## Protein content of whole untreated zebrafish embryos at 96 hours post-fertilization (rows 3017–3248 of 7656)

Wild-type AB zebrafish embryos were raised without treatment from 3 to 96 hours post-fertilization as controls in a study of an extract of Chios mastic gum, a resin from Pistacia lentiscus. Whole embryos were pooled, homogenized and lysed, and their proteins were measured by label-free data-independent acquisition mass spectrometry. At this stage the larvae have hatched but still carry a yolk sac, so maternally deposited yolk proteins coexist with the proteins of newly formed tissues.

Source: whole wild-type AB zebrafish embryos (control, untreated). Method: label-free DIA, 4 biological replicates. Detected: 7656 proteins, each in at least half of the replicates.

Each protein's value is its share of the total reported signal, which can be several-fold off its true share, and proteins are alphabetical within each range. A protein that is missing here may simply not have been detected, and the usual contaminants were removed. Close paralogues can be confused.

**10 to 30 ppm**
  a1cf – APOBEC1 complementation factor
  abi1a – Abl interactor 1 isoform X1
  acacb – acetyl-CoA carboxylase
  adprs – ADP-ribosylhydrolase ARH3
  aglb – Glycogen debranching enzyme
  akt1 – non-specific serine/threonine protein kinase
  aldh3a2 – Aldehyde dehydrogenase
  ankhd1 – Ankyrin repeat and KH domain-containing 1
  ankib1b – RBR-type E3 ubiquitin transferase
  aox3 – Xanthine dehydrogenase/oxidase
  apeh – Acylamino-acid-releasing enzyme
  arpc1a – Actin-related protein 2/3 complex subunit
  atad2b – ATPase family AAA domain-containing 2B
  atp5d – ATP synthase F1 subunit delta
  atp6v0d1 – V-type proton ATPase subunit d 1
  bfsp1 – Filensin
  bla – FRAS1-related extracellular matrix 2a
  c3orf3b – Hedgehog acyltransferase-like, b
  cacna1s – Voltage-dependent L-type calcium channel subunit alpha
  cacna2d1a – Voltage-dependent calcium channel subunit alpha-2/delta-1 isoform X1
  cadm1a – Cell adhesion molecule 1 precursor
  calua – Calumenin-A
  camk2g2 – calcium/calmodulin-dependent protein kinase
  cb275 – Replication factor C (Activator 1) 3
  cb31 – Marker of proliferation Ki-67
  cb370 – hexokinase
  cb843 – RNA helicase
  ccdc88ab – Girdin isoform X1
  cdc42bpaa – non-specific serine/threonine protein kinase
  CHUNP6876 – Coatomer subunit zeta
  chunp6906 – Tetratricopeptide repeat protein 27
  clasp1a – CLIP-associating protein 1 isoform X1
  cntnap2b – Contactin associated protein-like 2b precursor
  cog1 – Conserved oligomeric Golgi complex subunit 1
  comtd1 – Catechol O-methyltransferase domain-containing protein 1 precursor
  cpt1a – carnitine O-palmitoyltransferase
  crbpIIb – Cellular retinol-binding protein type II
  ctdspl2a – CTD small phosphatase-like protein 2-A
  cttnbp2 – Cortactin-binding protein 2
  cwc27 – Spliceosome-associated protein CWC27 homolog
  cwf19l1 – CWF19-like protein 1
  cyb5 – Cyb5a protein
  dcamkl1 – Doublecortin-like kinase 1a
  dnm2a – dynamin GTPase
  dnm2l – dynamin GTPase
  dnm3b – Dynamin-2
  dnmt3ab – DNA (cytosine-5-)-methyltransferase
  ebf1a – Transcription factor COE1-A
  eea1 – Early endosome antigen 1
  efnb2a – Ephrin-B2a
  emilin2b – EMILIN-2 isoform X1
  erap1b – Aminopeptidase
  ergic3 – Endoplasmic reticulum-Golgi intermediate compartment protein 3
  fa19f10 – MORC family CW-type zinc finger 2
  fa19h07 – Ubiquitin thioesterase
  fam129bb – Niban apoptosis regulator 2b
  fam49a – Family with sequence similarity 49 member A,-like
  fb48g05 – Transcription factor AP-2-alpha
  fd15c07 – Carbonic anhydrase
  fe25e11 – ADP-ribosylation factor-like 8A
  fi16e03 – HIRA-interacting protein 3
  fmodb – Fibromodulin
  fxyd6l – FXYD domain-containing ion transport regulator
  gad1b – GAD67
  gbf1 – Golgi brefeldin A-resistant guanine nucleotide exchange factor 1
  gigyf2 – GRB10-interacting GYF protein 2
  gpd2 – Glycerol-3-phosphate dehydrogenase, mitochondrial
  h6pd – GDH/6PGL endoplasmic bifunctional protein
  hmbox1b – Homeobox-containing protein 1 isoform X1
  hmox2b – heme oxygenase (biliverdin-producing)
  hpf1 – Histone PARylation factor 1
  im:6905684 – Small ribosomal subunit protein mS29
  im:7138455 – Coiled-coil domain-containing 51
  im:7155625 – Coiled-coil domain-containing protein 86
  itga2.2 – Integrin alpha-2-like isoform X1
  itih3 – Inter-alpha (Globulin) inhibitor H3
  larp1 – La-related protein 1 isoform X1
  lgals1l2 – Galectin
  LOC100330805 – Sciellin-like
  LOC108181106 – Neoverrucotoxin subunit alpha-like
  LOC110437835 – NLR family CARD domain-containing protein 3-like
  lrrfip2 – Leucine-rich repeat flightless-interacting protein 2 isoform X1
  lsm14aa – Protein LSM14 homolog A isoform X1
  map1sa – Electromotor neuron-associated protein 1
  mcamb – Cell surface glycoprotein MUC18 isoform X1
  mno – Protoporphyrinogen oxidase
  mobkl2a – MOB1, Mps One Binder kinase activator-like 2A (Yeast)
  mp:zf637-1-000918 – U2 snRNP-associated SURP domain-containing
  mpx – Eosinophil peroxidase isoform 1 precursor
  mrc2 – C-type mannose receptor 2
  mrpl1 – 39S ribosomal protein L1, mitochondrial
  mrpl14 – Large ribosomal subunit protein uL14m
  mrpl21 – 39S ribosomal protein L21, mitochondrial
  mrpl30 – Large ribosomal subunit protein uL30m
  mrpl38 – 39S ribosomal protein L38, mitochondrial isoform X1
  mrps15 – Small ribosomal subunit protein uS15m
  MRPS33 – Small ribosomal subunit protein mS33
  mss51 – MSS51 mitochondrial translational activator
  mt-atp6 – ATP synthase F(0) complex subunit a
  myo18aa – Unconventional myosin-XVIIIa isoform X1
  naa25 – N-alpha-acetyltransferase 25, NatB auxiliary subunit
  naalad2 – N-acetylated-alpha-linked acidic dipeptidase
  nampta – Nicotinamide phosphoribosyltransferase
  ncbp2as2 – Si:ch211-162e15.3
  ncstn – Nicastrin
  ngdn – Neuroguidin
  nNOS – Nitric oxide synthase
  ntd5 – Beta-2-glycoprotein 1
  p3h1 – Prolyl 3-hydroxylase 1
  palm1a – Paralemmin-1 isoform X1
  parn – Poly(A)-specific ribonuclease PARN
  pi4k2a – Phosphatidylinositol 4-kinase type 2-alpha
  pla2g15 – Group XV phospholipase A2
  ppp1r12a – Protein phosphatase 1 regulatory subunit 12A
  PPP1R8 – Nuclear inhibitor of protein phosphatase 1
  ppp2r2aa – Serine/threonine-protein phosphatase 2A 55 kDa regulatory subunit B
  ppp3cc – Serine/threonine-protein phosphatase
  prp – Collagen alpha-1(XXII) chain precursor
  psmg1 – Proteasome assembly chaperone 1
  ptdss1 – Phosphatidylserine synthase 1
  ptprf – Receptor-type tyrosine-protein phosphatase F
  ptx3a – Novel protein similar to vertebrate pentaxin-related
  pus7 – Pseudouridine synthase 7
  pvrl2l – Poliovirus receptor-related 2 like isoform X1
  r3hcc1l – Coiled-coil domain-containing protein R3HCC1L
  rap1a – small monomeric GTPase
  rbfox2 – RNA binding protein fox-1 homolog
  rbm5 – RNA-binding protein 5
  rnf2 – E3 ubiquitin-protein ligase RING2
  rngtt – mRNA-capping enzyme
  rnpc2 – RNA-binding motif protein 39a
  rsl24d1 – Probable ribosome biogenesis protein RLP24
  rtn4ip1 – NAD(P)H oxidoreductase RTN4IP1, mitochondrial
  sag – S-antigen retina and pineal gland (Arrestin)
  samm50a – Sorting and assembly machinery component 50 homolog A
  sb:cb447 – Glutamate-rich WD repeat containing 1
  sdcbp – Sdcbp protein
  sdprb – Caveolae-associated protein 2b
  selenof – Selenoprotein F
  selenok – Selenoprotein K
  serbp1b – Plasminogen activator inhibitor 1 RNA-binding protein isoform X1
  serf2 – Small EDRK-rich factor 2
  setd2 – Histone-lysine N-methyltransferase SETD2 isoform X1
  si:ch1073-174d20.2 – AFG3-like protein 1
  si:ch211-150e22.5 – RNA-binding motif protein 33a
  si:ch211-202n20.1 – Single-stranded DNA binding protein like isoform X1
  si:ch211-210h11.8 – Proline-rich mitotic checkpoint control factor
  si:ch73-263o4.4 – L-serine ammonia-lyase
  si:ch73-366l1.5 – Uncharacterized protein LOC100003714 isoform X1
  si:dkey-12h9.9 – Calpain-3
  si:dkey-164f24.2 – Si:dkey-164f24.2
  si:dkey-216e9.5 – Myosin, light chain 12, genome duplicate 2
  si:dkey-27k7.3 – Nuclear pore complex protein
  si:dkey-32e23.4 – Dynamin-1-like protein isoform X1
  si:dkey-9l5.2 – 5-oxoprolinase
  SI:zC146F4.4 – procollagen-proline 4-dioxygenase
  skic2 – Helicase SKI2W isoform X1
  skic8 – Superkiller complex protein 8
  slu7 – Pre-mRNA-splicing factor SLU7
  smad5 – Mothers against decapentaplegic homolog 5
  snap91 – Clathrin coat assembly protein AP180 isoform X1
  sorbs2b – Sorbin and SH3 domain-containing protein 2 isoform X1
  srsf6a – Serine/arginine-rich splicing factor 6a isoform X1
  st14 – Suppressor of tumorigenicity 14 protein homolog
  supt4h1 – Transcription elongation factor SPT4
  tcaf – TRPM8 channel-associated factor homolog
  tcf3a – Transcription factor 3b
  tjp1b – Tight junction protein ZO-1 isoform X1
  tm4sf2b – Tetraspanin
  tnni4b.3 – Troponin I4b, tandem duplicate 3
  tut1 – Speckle targeted PIP5K1A-regulated poly(A) polymerase
  ube4a – Ubiquitin conjugation factor E4 A isoform X1
  ufc1 – Ubiquitin-fold modifier-conjugating enzyme 1
  ufsp2 – Ufm1-specific protease 2
  uhrf1 – E3 ubiquitin-protein ligase UHRF1
  wdr12 – Ribosome biogenesis protein wdr12
  wdr26 – WD repeat-containing protein 26
  wu:fa04d04 – m7GpppX diphosphatase
  wu:fa18c12 – 28S ribosomal protein S23, mitochondrial isoform X1
  wu:fa94d12 – Cathepsin D
  wu:fb50e08 – 14 kDa phosphohistidine phosphatase
  wu:fb50f02 – Carbonic anhydrase
  wu:fb54c03 – IK cytokine
  wu:fc12d11 – E4tf1-60 transcription factor
  wu:fc16g09 – AT-rich interactive domain-containing protein 3
  wu:fi20f07 – Alpha-2-macroglobulin receptor-associated protein
  wu:fq06c06 – Cystathionine beta-synthase
  xdh – Xanthine dehydrogenase/oxidase
  yes1 – Tyrosine-protein kinase yes
  zc3h18 – Zinc finger CCCH domain-containing protein 18
  zCNRc – Cadherin-related neuronal receptor constant
  zgc:100923 – Formin-binding protein 1-like
  zgc:101018 – Dolichol-phosphate mannosyltransferase subunit 1
  zgc:101858 – Uncharacterized protein LOC449555
  zgc:103492 – Dihydroorotate dehydrogenase (quinone), mitochondrial
  zgc:109988 – Synaptotagmin Vb
  zgc:110246 – Prenylcysteine oxidase 1 precursor
  zgc:110388 – Ribosome assembly factor mrt4
  zgc:110468 – Adaptin ear-binding coat-associated protein 2
  zgc:110715 – Troponin I type 2b (skeletal, fast), tandem duplicate 1
  zgc:110738 – Mitochondrial-processing peptidase subunit beta
  zgc:112075 – COP9 signalosome complex subunit 6
  zgc:112247 – Serine palmitoyltransferase 1
  zgc:114114 – Large ribosomal subunit protein mL44
  zgc:123245 – Peptidyl-prolyl cis-trans isomerase
  zgc:123352 – GrpE protein homolog
  zgc:136281 – DnaJ (Hsp40) homolog, subfamily C, member 8
  zgc:136953 – Heterogeneous nuclear ribonucleoprotein H3 (2H9)
  zgc:152801 – ATPase plasma membrane Ca2+ transporting 4
  zgc:153312 – 39S ribosomal protein L20, mitochondrial
  zgc:153391 – RAB9A, member RAS oncogene family
  zgc:162218 – DnaJ homolog subfamily C member 10
  zgc:194469 – Caspase 20, apoptosis-related cysteine peptidase
  zgc:55494 – non-specific serine/threonine protein kinase
  zgc:55863 – phosphorylase kinase
  zgc:56248 – Hydroxymethylglutaryl-CoA lyase, mitochondrial
  zgc:56454 – Sialate O-acetylesterase precursor
  zgc:56497 – Tetratricopeptide repeat domain 9C
  zgc:63561 – CDGSH iron sulfur domain 1
  zgc:63779 – tRNA-dihydrouridine(47) synthase
  zgc:73191 – Oligoribonuclease, mitochondrial precursor
  zgc:77044 – Chloride intracellular channel protein
  zgc:77077 – 15-hydroxyprostaglandin dehydrogenase [NAD(+)]
  zgc:77214 – Secretory carrier-associated membrane protein
  zgc:77715 – inorganic diphosphatase
  zgc:77938 – Uncharacterized protein LOC402939 isoform X1
  zgc:85763 – Enoyl-CoA hydratase domain-containing protein 2, mitochondrial
  zgc:91975 – Eukaryotic peptide chain release factor GTP-binding subunit ERF3A
  zgc:92287 – LEM domain-containing protein 1 isoform X1
  zgc:92415 – Phosphorylated adapter RNA export protein
  zgc:92484 – Cleavage and polyadenylation specificity factor subunit 2
  zgc:92605 – Retinal rod rhodopsin-sensitive cGMP 3',5'-cyclic phosphodiesterase subunit delta